## Homo sapiens RNASE2 (Non-secretory ribonuclease)

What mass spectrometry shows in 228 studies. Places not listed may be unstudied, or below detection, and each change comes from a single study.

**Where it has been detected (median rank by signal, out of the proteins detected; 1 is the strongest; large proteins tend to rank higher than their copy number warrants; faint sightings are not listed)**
• vertebral bone marrow — rank 18 of 760 (1 study)
• vertebra bone marrow — rank 70 of 5400 (1 study)
• white blood cells — rank 44 of 2100 (2 studies, 26 to 62)
• blood neutrophils — rank 64 of 3500 (10 studies, middle half 48 to 170)
• pelvis — rank 94 of 5400 (1 study)
• urine — rank 41 of 730 (15 studies, middle half 18 to 55)
• pelvis bone marrow — rank 140 of 5500 (1 study)
• vertebra — rank 150 of 5700 (1 study)
• leukocytes — rank 63 of 880 (1 study)
• skull bone marrow — rank 160 of 4300 (1 study)
• skull — rank 170 of 4200 (2 studies, 150 to 200)
• ileum — rank 220 of 3500 (1 study)
• peripheral blood AML blasts — rank 300 of 5500 (1 study)
• jejunal mucosa — rank 430 of 6400 (1 study)
• gingival crevicular fluid — rank 160 of 880 (1 study)
• sputum — rank 190 of 960 (3 studies, 150 to 220)
• neutrophils — rank 380 of 2900 (5 studies, 41 to 980)
• rectal cancer — rank 460 of 4000 (1 study)
• skeletal muscle interstitial fluid — rank 150 of 380 (1 study)
• AML blasts — rank 540 of 5000 (1 study)
• duodenum — rank 280 of 1300 (2 studies, 140 to 410)
• vertebral bone — rank 140 of 360 (1 study)
• urinary bladder — rank 520 of 4600 (1 study)
• leukemic stem/progenitor cells — rank 690 of 7800 (1 study)
• CD34+ bone marrow cells — rank 530 of 4100 (1 study)
• peripheral blood leukemia cells — rank 640 of 5600 (3 studies, 440 to 1000)
• nasal secretions — rank 320 of 1400 (1 study)
• low-density neutrophils — rank 540 of 3200 (1 study)
• surgical drain fluid — rank 410 of 1700 (1 study)
• drain fluid — rank 380 of 1500 (1 study)
• saliva — rank 290 of 810 (6 studies, 210 to 830)
• bone marrow plasma cells — rank 660 of 3900 (1 study)
• bone marrow leukemic blasts — rank 490 of 2200 (1 study)
• appendix — rank 470 of 2000 (1 study)
• bone marrow — rank 670 of 3800 (2 studies, 280 to 1100)
• esophageal epithelium — rank 550 of 2500 (1 study)
• SIG-M5 cells — rank 850 of 5800 (1 study)
• colon mucosa — rank 700 of 3700 (4 studies, 350 to 1600)
• oral squamous cell carcinoma — rank 800 of 4600 (1 study)
• intestine — rank 600 of 2400 (2 studies, 430 to 780)
• spleen — rank 710 of 3200 (1 study)
• nucleus pulposus — rank 380 of 830 (1 study)
• HL-60 cells — rank 830 of 3700 (4 studies, 560 to 2100)
• colon — rank 920 of 4300 (9 studies, middle half 540 to 1100)
• colorectal adenoma — rank 1000 of 5200 (2 studies, 550 to 1500)
• colorectal tumor — rank 990 of 4000 (5 studies, 830 to 2700)
• wound fluid — rank 430 of 750 (1 study)
• bronchoalveolar lavage fluid (Homo sapiens with Severe acute respiratory syndrome coronavirus 2) — rank 430 of 720 (1 study)
• feces (microbial community with Homo sapiens) — rank 650 of 1600 (1 study)
• THP-1 cells — rank 1200 of 4800 (11 studies, middle half 1000 to 2200)
• blood serum — rank 610 of 1300 (1 study)
• ML-2 cells — rank 1300 of 5800 (1 study)
• cerebrospinal fluid — rank 540 of 1000 (7 studies, 420 to 700)
• THP-1 cells (Homo sapiens with Semliki Forest virus) — rank 1300 of 4900 (1 study)
• MOLM-13 cells — rank 1400 of 5800 (3 studies, 610 to 1500)
• thrombus — rank 790 of 1800 (2 studies, 510 to 1100)
• MV4-11 cells — rank 1600 of 6700 (5 studies, 980 to 3400)
• monocyte-derived dendritic cells — rank 900 of 2100 (1 study)
• liver metastasis — rank 1600 of 7000 (1 study)
• kidney cortex — rank 1500 of 6200 (1 study)
• melanoma tumor — rank 1000 of 2700 (1 study)
• dental plaque (microbial community with Homo sapiens) — rank 980 of 2500 (1 study)
• OCI-AML2 cells — rank 1500 of 5200 (2 studies, 1100 to 1800)
• sonicate fluid — rank 890 of 1900 (2 studies, 420 to 1400)
• Mono-Mac-6 cells — rank 1700 of 6000 (1 study)
• ascending colon — rank 1000 of 2300 (1 study)
• mobilized peripheral blood CD34+ cells — rank 2000 of 8300 (1 study)
• ileal surface epithelium — rank 710 of 1100 (1 study)
• municipal wastewater influent (microbial community with Homo sapiens) — rank 2100 of 9000 (1 study)
• OCI-AML3 cells — rank 1400 of 4300 (3 studies, 1300 to 1800)
• kidney — rank 1200 of 2700 (8 studies, middle half 850 to 1300)
• jejunal enterocytes — rank 1800 of 6200 (1 study)
• melanoma — rank 1600 of 4800 (1 study)
• aqueous humor — rank 920 of 1500 (2 studies, 640 to 1200)
• monocytes — rank 1400 of 3400 (2 studies, 1300 to 1400)
• acute myeloid leukemia cells — rank 1600 of 4300 (1 study)
• peripheral blood mononuclear cells — rank 1900 of 6300 (2 studies, 230 to 3500)
• esophagus — rank 1800 of 5900 (2 studies, 480 to 3200)
• kidney tubulointerstitium — rank 2000 of 6800 (1 study)
• liver — rank 1800 of 4900 (13 studies, middle half 1600 to 2400)
• MUTZ-3 cells — rank 1700 of 4200 (1 study)
• THP-1 macrophages — rank 1900 of 4800 (4 studies, 750 to 3000)
• blood — rank 1600 of 3400 (1 study)
• monocytes (Homo sapiens with Zika virus) — rank 1500 of 2800 (1 study)
• primary hepatocytes — rank 2100 of 5400 (2 studies, 1900 to 2200)
• epithelium overlying fibroblastic foci — rank 1400 of 2500 (1 study)
• AML cells — rank 2100 of 5800 (4 studies, 110 to 3200)
• CD4+ T cells — rank 1500 of 2700 (1 study)
• head and neck squamous cell carcinoma tumor — rank 2800 of 9200 (1 study)
• kidney tubules — rank 2100 of 5000 (1 study)
• lung — rank 2400 of 5800 (5 studies, 1400 to 3800)
• OCI-AML5 cells — rank 2400 of 5900 (1 study)
• microglia — rank 2700 of 7200 (1 study)
• U937 cells — rank 2400 of 5400 (4 studies, 850 to 4100)
• NB4 cells — rank 2500 of 6000 (1 study)
• pancreatic stroma — rank 2400 of 5300 (1 study)
• colon goblet cells — rank 2700 of 6800 (1 study)
• lung tumor — rank 2600 of 5700 (4 studies, 1600 to 3100)
• MM6 cells — rank 2800 of 5900 (1 study)
• colon submucosa/wall — rank 2000 of 3000 (1 study)
• EOL-1 cells — rank 2800 of 5900 (1 study)
• hepatocytes — rank 2600 of 5100 (3 studies, 1600 to 3100)
• PL-21 cells — rank 2900 of 5700 (1 study)
• pancreatic tumor — rank 2900 of 5100 (4 studies, 1200 to 4600)
• Jurkat cells — rank 3800 of 7500 (1 study)
• TEX cells — rank 3800 of 6800 (1 study)
• monocyte-derived macrophages — rank 3700 of 5900 (3 studies, 2900 to 4300)
• U1 cells (Homo sapiens with Human immunodeficiency virus 1) — rank 3900 of 6400 (1 study)
• breast — rank 4300 of 7300 (1 study)
• Kasumi-1 cells — rank 4000 of 5900 (1 study)
• exocrine pancreas — rank 4400 of 6700 (1 study)
• pancreatic neuroendocrine neoplasm — rank 4500 of 7000 (1 study)

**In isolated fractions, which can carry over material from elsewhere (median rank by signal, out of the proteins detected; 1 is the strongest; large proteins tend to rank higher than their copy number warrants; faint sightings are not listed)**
• neutrophils, neutrophil extracellular traps — rank 56 of 640 (1 study)
• urine, extracellular vesicles — rank 120 of 1100 (7 studies, 21 to 250)
• red blood cells, membrane vesicles — rank 94 of 410 (1 study)
• neutrophils, cytosol — rank 270 of 1500 (1 study)
• blood plasma, depleted of abundant proteins — rank 450 of 1600 (4 studies, 92 to 880)

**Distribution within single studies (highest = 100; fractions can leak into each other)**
• SIG-M5 cells 100, ML-2 cells 56, MM1 cells 56, MOLM-13 cells 53, down to PLB-985 cells 6
• stromal vascular fraction 100
• NOMO-1 cells 100

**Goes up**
• albumin-depleted amniotic fluid from pregnant women | about 31-33 weeks vs about 20 weeks of gestation | 2.1x (n=7)
• sorted CD14++CD16- classical blood monocytes of adults | ARDS vs healthy control | 9.3x (n=4)
• cerebrospinal fluid from human patients | subarachnoid hemorrhage vs control | 1.4x (n=4)
• esophageal epithelial biopsies from adults | eosinophilic esophagitis vs healthy control | 3.5x (n=10)
• CD34-positive hematopoietic stem cells from mobilized peripheral blood of healthy donors, expanded in vitro | 14 days on 2D polystyrene vs day 0 | 5.3x (n=4)
• CD34-positive hematopoietic stem cells from mobilized peripheral blood of healthy donors, expanded in vitro | 14 days on 3D PDMS scaffolds vs day 0 | 5.4x (n=4)
• human HL-60 clone 15 cells | sodium butyrate (0.5 mM, 5 days) vs undifferentiated | 2x (n=4)
• human HL-60 clone 15 cells | sodium butyrate plus IL-5 (5 days) vs undifferentiated | 1.6x (n=4)
• ileal biopsies from patients with Crohn's disease | ulcer edge vs paired non-involved tissue | 1.6x (n=8)
• mitochondria isolated from COX4I1-knockout human MOLM-13 leukemia cells | wild-type COX4I1 cDNA vs empty vector | 1.4x (n=3)
• formalin-fixed paraffin-embedded pancreas tissue from people | pancreatic ductal adenocarcinoma vs normal | quantified only in ductal adenocarcinoma (n=9)
• full-thickness skin biopsies from leg wounds of healthy older adults | 2 days after wounding vs 1 day after wounding | 1.8x (n=14)
• sonicate fluid from arthroplasty components removed at revision surgery from people | periprosthetic joint infection vs non-infectious arthroplasty failure | 2.9x (n=24)
• tissue-engineered human veins | reconditioning with whole blood vs decellularized | 4.2x (n=15)

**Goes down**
• human acute myeloid leukemia cells sorted by cell-cycle state | quiescent (G0) vs cycling (G1) | 1.8x (n=3)
• human acute myeloid leukaemia cells | TGS1 knockdown vs control shRNA | 1.6x (n=3)
• surgically resected breast tissue from patients with triple-negative breast cancer | triple-negative breast tumor vs matched adjacent non-tumor tissue | 3.9x (n=9)
• human HL-60 cells | ATRA (10 µM, 72 h) vs no ATRA, wild type | 2.7x (n=2)
• liver tissue from patients with hepatocellular carcinoma | hepatocellular carcinoma tumor vs adjacent non-tumor tissue | 2.7x (n=124)
• monocyte-derived myeloid cells from healthy human blood donors vs monocytes from healthy human blood donors | M1 macrophages vs monocytes | quantified only in Monocytes (n=3)
• neutrophil extracellular traps released by human blood neutrophils | PAR2 agonist AC 264613 (100 µM, 3 h) vs untreated | 2.2x (n=3)
• culture supernatant of human THP-1 cells | TNF plus cycloheximide (24 h) vs before treatment | 2.4x (n=4)
• PMA-differentiated human THP-1 macrophages vs human THP-1 cells | PMA-differentiated M0 macrophages vs undifferentiated THP-1 monocytes | 26x (n=3)
• urine of adult people | CKD stage 5 vs healthy controls | 4.3x (n=6)
• urine of adult people | CKD stage 5 vs CKD stage 1 | 8.9x (n=9)
• urine of people in living kidney transplantation | recipients 4 weeks after transplantation vs donors before transplantation | 2.5x (n=23)

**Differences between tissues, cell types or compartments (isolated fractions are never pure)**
• Homo sapiens | whole adipose tissue vs stromal vascular fraction | quantified only in Stromal vascular fraction (n=7)